Title: CDGSH iron-sulfur domain-containing protein 1 (Cisd1) in Rattus norvegicus [B0K020]

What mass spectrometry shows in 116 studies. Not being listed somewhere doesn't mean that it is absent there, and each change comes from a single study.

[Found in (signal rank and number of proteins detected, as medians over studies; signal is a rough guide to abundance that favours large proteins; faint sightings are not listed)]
* kidney tubules | no. 100 of 5900 (1 study)
* glomerulus | no. 150 of 6200 (1 study)
* kidney | no. 150 of 4000 (6 studies, 110 to 460)
* cerebral cortex | no. 160 of 3900 (1 study)
* left ventricle | no. 200 of 5400 (1 study)
* right atrium | no. 230 of 5700 (1 study)
* right ventricle | no. 210 of 3200 (2 studies, 190 to 230)
* testis | no. 210 of 3000 (4 studies, 150 to 460)
* left atrium | no. 290 of 5600 (1 study)
* muscle | no. 160 of 1400 (1 study)
* brain | no. 240 of 3200 (9 studies, middle half 200 to 440)
* spermatocytes | no. 290 of 4300 (1 study)
* heart left ventricle | no. 270 of 3300 (5 studies, 210 to 410)
* spinal cord | no. 360 of 5500 (4 studies, 110 to 400)
* frontal cortex | no. 370 of 5800 (2 studies, 220 to 530)
* heart | no. 230 of 2100 (14 studies, middle half 160 to 290)
* lateral septum | no. 340 of 3800 (1 study)
* medial amygdala | no. 370 of 4500 (1 study)
* atrial cardiomyocytes | no. 370 of 4400 (1 study)
* cultured neuronal cells | no. 460 of 6300 (1 study)
* primary hepatocytes | no. 280 of 2200 (1 study)
* medial prefrontal cortex | no. 410 of 4500 (1 study)
* R28 cells | no. 420 of 4200 (1 study)
* hippocampus | no. 420 of 4000 (11 studies, middle half 340 to 560)
* heart ventricle | no. 310 of 2100 (1 study)
* Sertoli cells | no. 470 of 4400 (1 study)
* nucleus accumbens | no. 550 of 5900 (2 studies, 490 to 610)
* skeletal muscle | no. 380 of 2600 (2 studies, 180 to 580)
* liver | no. 440 of 3300 (13 studies, middle half 310 to 610)
* prostate | no. 480 of 3900 (1 study)
* neocortex | no. 450 of 3300 (1 study)
* INS-1E cells | no. 650 of 6300 (2 studies, 510 to 780)
* spermatids | no. 580 of 4200 (1 study)
* spinal dorsal horn | no. 390 of 1700 (1 study)
* plantaris muscle | no. 330 of 1100 (1 study)
* NR8383 cells | no. 650 of 3700 (2 studies, 460 to 840)
* bone marrow mesenchymal stromal cells | no. 930 of 7300 (1 study)
* cardiomyocytes | no. 670 of 3500 (4 studies, 220 to 890)
* cerebellum molecular layer | no. 830 of 5100 (1 study)
* cerebellar white matter | no. 810 of 4900 (1 study)
* biotube graft | no. 470 of 1600 (1 study)
* PC12 cells | no. 700 of 3600 (1 study)
* trigeminal ganglion | no. 920 of 4800 (1 study)
* cortical neurons | no. 770 of 3300 (2 studies, 640 to 910)
* lung | no. 1000 of 5100 (3 studies, 920 to 1600)
* oligodendrocyte precursor cells | no. 820 of 3400 (1 study)
* ovary | no. 810 of 2400 (1 study)
* liver microtissues | no. 490 of 880 (1 study)
* spleen | no. 900 of 2600 (1 study)
* neurointermediate lobe of pituitary | no. 1600 of 7400 (2 studies, 1400 to 1800)
* ependymal cells | no. 620 of 1100 (1 study)
* primitive heart tube | no. 1600 of 7100 (1 study)
* INS-1 832/13 cells | no. 1100 of 3200 (1 study)
* cardiomyocyte-neuron co-culture | no. 1000 of 2500 (1 study)
* colon | no. 900 of 1800 (1 study)
* NR8383 macrophages | no. 790 of 1300 (1 study)
* INS-1 cells | no. 1600 of 5000 (1 study)
* heart primordium | no. 2000 of 7200 (1 study)
* astrocytes | no. 1500 of 3700 (1 study)
* RCS cells | no. 1600 of 3400 (1 study)
* submandibular gland | no. 2100 of 4700 (1 study)
* cardiac fibroblasts | no. 1800 of 2800 (1 study)
* thymus | no. 2300 of 3800 (1 study)

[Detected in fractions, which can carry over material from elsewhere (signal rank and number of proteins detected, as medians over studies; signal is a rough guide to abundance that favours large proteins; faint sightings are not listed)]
* INS-1E cells, membranes | no. 300 of 9300 (1 study)
* spermatids, manchette | no. 130 of 1700 (1 study)
* striatum, membranes | no. 180 of 2400 (1 study)
* frontal cortex, synaptosomes | no. 320 of 6700 (1 study)
* right ventricle, mitochondria | no. 200 of 2500 (1 study)
* kidney, mitochondria | no. 130 of 810 (1 study)
* hippocampus, synaptoneurosomes | no. 380 of 3800 (1 study)
* INS-1E cells, nucleus | no. 600 of 9300 (1 study)
* L6 myoblasts, membranes | no. 530 of 6200 (1 study)
* heart, mitochondria | no. 200 of 790 (1 study)
* prefrontal cortex, synaptosomes | no. 330 of 1800 (1 study)
* brain, synaptic vesicles | no. 480 of 3200 (1 study)
* hippocampus, synaptosomes | no. 400 of 2100 (1 study)
* liver, microsomes | no. 860 of 5400 (1 study)

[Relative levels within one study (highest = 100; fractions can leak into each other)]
* heart 100, kidney 57, skeletal muscle 52, liver 32, down to spleen 4
* kidney 100, testis 63, skeletal muscle 49, lung 13
* kidney 100, brain 60, testis 50, liver 46
* fractions of INS-1E cells: membranes 100, nucleus 74, whole 51, cytoplasm 1

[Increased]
* angiotumoroid (tumor cells plus microvascular fragments) vs microvascular fragment spheroid [angiotumoroids of primary rat breast tumor cells co-cultured with adipose-derived microvascular fragments in low-attachment culture vs spheroids of rat adipose-derived microvascular fragments grown in low-attachment culture]: 1.6× (n=4)

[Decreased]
* pork protein diet vs casein diet [liver of male Sprague-Dawley rats]: 2× (n=10)
* Tbx18 transduction vs GFP transduction [neonatal rat ventricular myocytes in culture]: 1.6× (n=5)

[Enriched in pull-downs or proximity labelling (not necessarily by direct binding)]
* UV crosslinking vs no UV, after pacSph labelling [streptavidin pull-downs of pacSph-labelled sphingolipid-protein complexes from Sgpl1-knockout rat Ins1E cells]: 6.5× (n=4, technical repeats)

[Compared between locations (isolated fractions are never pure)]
* cardiac fibroblasts vs cardiomyocytes [Rattus norvegicus]: 5.4× lower (n=3)
* defect callus with scaffold vs contralateral bone, diabetic rats, 21 days [femoral bone tissue of rats]: 2× higher (n=4)
* cytoplasm vs total lysate [Rattus norvegicus INS-1E cells]: 63× lower (n=3)
* membrane fraction vs total lysate [Rattus norvegicus INS-1E cells]: 1.6× higher (n=3)
* kidney vs lung [Rattus norvegicus]: 16× higher (n=8, technical repeats)
* kidney vs liver [Rattus norvegicus]: 2× higher (n=3)
* tubules vs glomeruli, after ex vivo perifusion [Rattus norvegicus]: 2× higher (n=3)
* left atrium vs left ventricle [heart tissue of rats]: 2.1× lower (n=3)
* lung vs kidney [Rattus norvegicus]: 8.1× lower (n=4)
* skeletal muscle vs liver, both fresh frozen [Rattus norvegicus]: 3.1× higher (n=4)
* leg muscle vs kidney [Rattus norvegicus]: 1.9× lower (n=4)
* testis vs liver, both fresh frozen [Rattus norvegicus]: 1.5× higher (n=4)
* testis vs kidney [Rattus norvegicus]: 1.6× lower (n=4)